Glutelin type-A 2 (GLUA2), Oryza sativa

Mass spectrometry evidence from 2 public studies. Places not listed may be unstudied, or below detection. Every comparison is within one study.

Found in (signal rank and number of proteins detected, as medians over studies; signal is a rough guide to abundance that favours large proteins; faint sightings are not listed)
* seed: #4 of 6000 (1 study)

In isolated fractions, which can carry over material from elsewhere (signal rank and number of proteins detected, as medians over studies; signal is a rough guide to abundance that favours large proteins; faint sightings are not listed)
* mature grain, starch granules: #4 of 1200 (1 study)

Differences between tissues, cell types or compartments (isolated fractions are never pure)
* Oryza sativa; seed vs leaf: 500× higher (n=3)